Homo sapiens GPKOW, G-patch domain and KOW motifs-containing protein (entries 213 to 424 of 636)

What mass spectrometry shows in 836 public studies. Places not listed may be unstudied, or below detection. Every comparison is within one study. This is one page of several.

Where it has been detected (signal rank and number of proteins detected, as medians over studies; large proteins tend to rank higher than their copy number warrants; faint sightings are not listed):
CD8+ CAR-T cells | no. 2400 of 6400 (1 study)
pancreatic cancer cells | no. 2500 of 7000 (2 studies, 2400 to 2700)
AML cells | no. 2300 of 5800 (4 studies, 1400 to 3400)
neural progenitor cells | no. 2600 of 7300 (3 studies, 2500 to 3100)
MM6 cells | no. 2300 of 5900 (1 study)
low-grade serous ovarian carcinoma cell lines | no. 2200 of 5500 (1 study)
MD55A3 cells | no. 2700 of 7700 (1 study)
GSC456 glioblastoma stem cells | no. 2500 of 7000 (1 study)
mobilized peripheral blood CD34+ cells | no. 2800 of 8300 (1 study)
MDA-MB-231-LM2 cells | no. 2300 of 5600 (1 study)
HEL cells | no. 2300 of 5500 (1 study)
SW48 cells | no. 1800 of 3400 (1 study)
MV4-11 cells | no. 2400 of 6300 (6 studies, 860 to 3300)
acute myeloid leukemia cells | no. 2000 of 4300 (1 study)
A-498 cells | no. 2600 of 7400 (1 study)
HEK293A cells | no. 2000 of 4400 (1 study)
Mono-Mac-6 cells | no. 2400 of 6000 (1 study)
ventricular zone | no. 1600 of 2600 (1 study)
TIG-3 cells | no. 2500 of 6700 (1 study)
umbilical vein endothelial cells | no. 2400 of 6200 (2 studies, 1600 to 3200)
neural stem cells | no. 2800 of 8400 (2 studies, 2400 to 3200)
SK-MEL-239 cells | no. 2100 of 4700 (1 study)
urothelial tumoroids | no. 1900 of 3800 (1 study)
RS4;11 cells | no. 2400 of 5800 (1 study)
DKFZ-BT66 cells | no. 2300 of 5700 (1 study)
Kasumi-1 cells | no. 2100 of 4500 (3 studies, 1400 to 2800)
iPS cells | no. 2600 of 7100 (2 studies)
AsPC-1 cells | no. 2300 of 5300 (2 studies, 2100 to 2500)
NCI-H1975 cells | no. 2300 of 5500 (2 studies, 2100 to 2500)
Ramos cells | no. 2300 of 5500 (4 studies, 1900 to 2700)
SCC13 cells | no. 2100 of 4400 (1 study)
Patu-T cells | no. 1600 of 2800 (1 study)
T-ALL cells | no. 2700 of 7500 (1 study)
mammary xenograft tumor (Homo sapiens with Mus musculus) | no. 2800 of 8100 (1 study)
MO3.13 cells | no. 1500 of 2400 (2 studies, 960 to 2100)
OECM-1 cells | no. 2600 of 6700 (1 study)
HEL92.1.7 cells | no. 2400 of 5800 (1 study)
pleura | no. 2400 of 5500 (1 study)
NCH82 cells | no. 1600 of 2600 (1 study)
SK-N-SH cells | no. 1800 of 3300 (1 study)
T cells | no. 2100 of 4400 (5 studies, 1400 to 3500)
HepG2 cells | no. 2500 of 6200 (19 studies, middle half 2300 to 3000)
NBL-S cells | no. 2000 of 3900 (1 study)
BE(2)-C cells | no. 2400 of 5400 (2 studies, 1700 to 3000)
Hs 578T cells | no. 2400 of 5600 (2 studies, 1400 to 3400)
mesenchymal stem cells | no. 2700 of 6900 (2 studies)
iPSC-derived macrophages | no. 2700 of 7200 (2 studies, 2500 to 3000)
Panc-1 cells | no. 2600 of 6600 (5 studies, 1400 to 3000)
PLB-985 cells | no. 2500 of 5900 (1 study)
H1975 cells | no. 1800 of 3000 (1 study)
activated CD4+ T cells | no. 1900 of 3400 (1 study)
SK-MEL-147 cells | no. 2900 of 8000 (1 study)
SK-N-SH cells (Homo sapiens with West Nile virus) | no. 1800 of 3200 (1 study)
diffuse intrinsic pontine glioma cells | no. 1700 of 2600 (1 study)
WM239A cells | no. 2800 of 7200 (1 study)
SK-N-SH cells (Homo sapiens with Japanese encephalitis virus) | no. 1800 of 3200 (1 study)
induced neurons | no. 2900 of 7600 (3 studies, 1400 to 4400)
KG-1 cells | no. 2500 of 6000 (1 study)
NCI-H292 cells | no. 2500 of 6000 (1 study)
RD cells | no. 2900 of 7700 (2 studies, 2700 to 3100)
colon organoids | no. 2800 of 7500 (1 study)
DKFZ-BT40 cells | no. 2500 of 5600 (1 study)
A549 cells (Homo sapiens with Influenza B virus) | no. 2400 of 5300 (1 study)
A549-ACE2 cells (Homo sapiens with Severe acute respiratory syndrome-related coronavirus) | no. 2500 of 5700 (1 study)
urothelial cells (Homo sapiens with BK polyomavirus) | no. 2900 of 7500 (1 study)
skin fibroblasts | no. 2500 of 5700 (3 studies, 2400 to 3300)
NB4 cells | no. 2300 of 4900 (2 studies)
THP-1 cells | no. 2600 of 5900 (12 studies, middle half 2100 to 3000)
SK-MEL-2 cells | no. 2700 of 6600 (1 study)
pericytes | no. 2700 of 6500 (1 study)
HMEC-1 cells | no. 1900 of 3300 (1 study)
ML-2 cells | no. 2500 of 5800 (1 study)
MEG-01 cells | no. 2900 of 7300 (2 studies, 2700 to 3000)
stem cell-derived cerebral organoids | no. 2500 of 5600 (1 study)
DAOY cells | no. 2600 of 5900 (2 studies, 2200 to 2900)
OE33 cells | no. 2500 of 5500 (1 study)
C-28/I2 cells | no. 2100 of 3800 (1 study)
VL-17A cells | no. 2600 of 6100 (1 study)
telencephalic organoids | no. 2600 of 5900 (1 study)
HFF-1 cells | no. 2900 of 7200 (2 studies, 2200 to 3500)
lung | no. 3200 of 8800 (3 studies, 3000 to 4800)
SK-HEP-1 cells | no. 2000 of 3600 (1 study)
DLD-1 cells | no. 2100 of 3800 (9 studies, middle half 1600 to 2300)
DU145 cells | no. 2700 of 6200 (2 studies, 2000 to 3400)
dermal fibroblasts | no. 2600 of 5900 (5 studies, 2200 to 4300)
cultured cancer cells | no. 3100 of 8300 (1 study)
renal proximal tubular epithelial cells | no. 3000 of 7500 (1 study)
kidney tubular epithelial cells | no. 3300 of 9200 (1 study)
MRC-5 cells | no. 2600 of 5900 (1 study)
SUP-T1 cells | no. 1900 of 3100 (1 study)
glioblastoma cells | no. 2800 of 6800 (4 studies, 1600 to 3900)
bone marrow mesenchymal stromal cells | no. 2600 of 5800 (1 study)
HFFF2 cells (Homo sapiens with Human betaherpesvirus 5) | no. 2800 of 6800 (1 study)
Ewing sarcoma xenograft tumors (Homo sapiens with Mus musculus) | no. 2600 of 5600 (1 study)
HUVEC | no. 3000 of 7500 (4 studies, 2500 to 4100)
pancreas | no. 2700 of 6200 (1 study)
imBMEP-A cells | no. 2000 of 3500 (1 study)
H441 cells | no. 3000 of 7600 (3 studies, 1900 to 3600)
naive pluripotent stem cells | no. 2300 of 4300 (1 study)
SUIT-2 cells | no. 1700 of 2500 (1 study)
SKM-1 cells | no. 2700 of 6000 (1 study)
testis | no. 2600 of 5700 (1 study)
NCI-H660 cells | no. 3400 of 9500 (1 study)
urothelial cells | no. 3000 of 7500 (1 study)
MRC-5 cells (Homo sapiens with Simian adenovirus Y25 with Severe acute respiratory syndrome coronavirus 2) | no. 2700 of 5900 (1 study)
EOL-1 cells | no. 2700 of 5900 (1 study)
SQ20B cells | no. 2000 of 3200 (1 study)
brain microvascular endothelial cells | no. 2500 of 5100 (4 studies, 2300 to 3200)
H9 embryonic stem cells | no. 2400 of 4600 (1 study)
ME-1 cells | no. 2700 of 5800 (1 study)
renal proximal tubular epithelial cells (Homo sapiens with BK polyomavirus) | no. 3000 of 7500 (1 study)
conventional CD4+ T cells | no. 1900 of 3000 (1 study)
BT-474 cells | no. 2700 of 5800 (4 studies, 1300 to 3100)
KG-1a cells | no. 2700 of 6000 (1 study)
HPB-ALL cells | no. 2000 of 3200 (1 study)
PeTa cells | no. 2100 of 3700 (1 study)
regulatory T cells | no. 2000 of 3100 (1 study)
induced regulatory T cells | no. 2100 of 3500 (1 study)
dermal microvascular endothelial cells | no. 2900 of 6700 (2 studies, 1800 to 4000)
SCC-25 cells | no. 2000 of 3300 (1 study)
NCI-H2030 cells | no. 2700 of 5600 (2 studies, 2400 to 2900)
Huh7 xenograft tumor (Homo sapiens with Mus musculus) | no. 2400 of 4400 (1 study)
PSN1 cells | no. 3400 of 8900 (1 study)
HD-MB03 cells | no. 2300 of 4300 (2 studies, 2100 to 2600)
WPMY-1 cells | no. 2000 of 3100 (1 study)
SCC61 cells | no. 2100 of 3300 (1 study)
451Lu cells | no. 2300 of 4000 (1 study)
peripheral blood leukemia cells | no. 2700 of 5600 (3 studies, 2500 to 2900)
double-positive cells | no. 2700 of 5800 (1 study)
memory T cells | no. 2700 of 5500 (1 study)
N/TERT-1 keratinocytes | no. 3000 of 6900 (1 study)
mesangial cells | no. 3000 of 6800 (1 study)
MUTZ-3 cells | no. 2300 of 4200 (1 study)
keratinocytes | no. 2300 of 4100 (4 studies, 2000 to 2700)
trophoblast stem cells | no. 2600 of 5200 (2 studies)
NLF cells | no. 2200 of 3600 (1 study)
EGI-1 cells | no. 2800 of 5800 (1 study)
glioblastoma stem cells | no. 2100 of 3400 (1 study)
KARPAS-45 cells | no. 2100 of 3400 (1 study)
UM-UC-3 cells | no. 2600 of 5200 (1 study)
SeAx cells | no. 2100 of 3500 (1 study)
THP-1 macrophages | no. 2700 of 5500 (6 studies, 1600 to 3900)
neurons | no. 2800 of 5800 (1 study)
medulloblastoma | no. 3200 of 7700 (2 studies, 2800 to 3600)
pluripotent stem cells | no. 2700 of 5600 (1 study)
HPAF-II cells | no. 2600 of 4900 (1 study)
iPSC-derived cardiomyocytes | no. 3400 of 8500 (2 studies, 2700 to 4100)
LPS141 cells | no. 3000 of 6600 (1 study)
OCI-AML3 cells | no. 2400 of 4300 (3 studies, 900 to 2700)
LN-229 cells | no. 2000 of 2900 (1 study)
kidney organoids | no. 2200 of 3500 (1 study)
SiHa cells (Homo sapiens with Human papillomavirus type 16) | no. 2300 of 3900 (1 study)
A549 cells (Homo sapiens with Severe acute respiratory syndrome coronavirus 2) | no. 2500 of 4500 (3 studies, 1500 to 3100)
MCF10A cells | no. 3200 of 7200 (5 studies, 2300 to 3400)
H4 neuroglioma cells | no. 2200 of 3500 (1 study)
BLM cells | no. 3300 of 7700 (1 study)
OMM2.3 cells | no. 2100 of 3300 (1 study)
lentoid bodies | no. 3500 of 8700 (1 study)
iPSC-derived myoblasts | no. 2800 of 5700 (1 study)
skeletal muscle fibers | no. 2100 of 3200 (1 study)
IGROV1 cells | no. 2700 of 5200 (1 study)
OKF6/TERT1 cells | no. 2400 of 4100 (1 study)
iPSC-derived neurons | no. 3100 of 6900 (5 studies, 2800 to 4500)
coronary artery endothelial cells | no. 2400 of 3900 (2 studies, 2000 to 2800)
peripheral blood mononuclear cells | no. 3000 of 6100 (4 studies, 2700 to 3600)
N/TERT keratinocytes | no. 2600 of 4700 (1 study)
SD-1 cells | no. 2900 of 5700 (1 study)
CaOV3 cells | no. 2700 of 5000 (1 study)
ALL-SIL cells | no. 2200 of 3300 (1 study)
HFF-1 cells (Homo sapiens with Human betaherpesvirus 5) | no. 2700 of 5100 (1 study)
iPSC-derived endothelial cells | no. 3200 of 6700 (1 study)
H4 cells | no. 2800 of 5100 (1 study)
RCC4 cells | no. 3100 of 6300 (1 study)
articular chondrocytes | no. 3300 of 7200 (1 study)
peripheral blood AML blasts | no. 2900 of 5500 (1 study)
brain | no. 3100 of 6300 (1 study)
endothelial cells | no. 2600 of 4300 (1 study)
PEER cells | no. 2300 of 3400 (1 study)
P12-ICHIKAWA cells | no. 2300 of 3300 (1 study)
melanoma | no. 3400 of 7300 (3 studies, 1600 to 3800)
iPSC-derived astrocytes | no. 3300 of 6900 (3 studies, 2100 to 4000)
naive T cells | no. 2900 of 5400 (1 study)
U251 cells | no. 3200 of 6600 (2 studies, 3200 to 3300)
HPAC cells | no. 3100 of 6100 (1 study)
hepatocytes | no. 2900 of 5200 (1 study)
iPSC-derived cardiomyocyte differentiation culture | no. 2600 of 4400 (1 study)
LOUCY cells | no. 2400 of 3600 (1 study)
MelJuSo cells | no. 2800 of 5000 (2 studies, 2200 to 3500)
CD34+ bone marrow cells | no. 2600 of 4100 (1 study)
CCRF-CEM cells | no. 2400 of 3600 (1 study)
OVSAHO cells | no. 2800 of 5000 (1 study)
ES-2 cells | no. 2800 of 4800 (1 study)
medulloblastoma tumor | no. 3700 of 8300 (1 study)
tumor pericytes | no. 3000 of 5600 (1 study)
breast | no. 3300 of 6600 (2 studies, 2300 to 4300)
OVCAR-3 cells | no. 3800 of 8700 (2 studies, 2800 to 4700)
stem cell-derived islets | no. 2800 of 4700 (1 study)
A673 cells | no. 3100 of 5900 (2 studies, 2600 to 3600)
brain endothelial cells | no. 3800 of 8500 (1 study)
aortic endothelial cells | no. 3800 of 8600 (1 study)
lung adenocarcinoma cells | no. 3500 of 7100 (2 studies, 1100 to 5900)
T2 cells | no. 2900 of 4700 (1 study)
liver | no. 3500 of 7000 (3 studies, 2700 to 3800)
kidney | no. 3300 of 6400 (1 study)
jejunal enteroids | no. 3400 of 6700 (1 study)
placenta barrier model | no. 3500 of 7000 (1 study)
SK-N-BE(2)-C cells | no. 2900 of 4700 (1 study)
pancreatic islets | no. 3500 of 6900 (1 study)
granulosa cells | no. 3000 of 5200 (2 studies, 3000 to 3100)
ChiPS4 cells | no. 2600 of 3900 (1 study)
AML blasts | no. 3200 of 5800 (2 studies, 2500 to 4000)
kidney tubulointerstitium | no. 3500 of 6800 (1 study)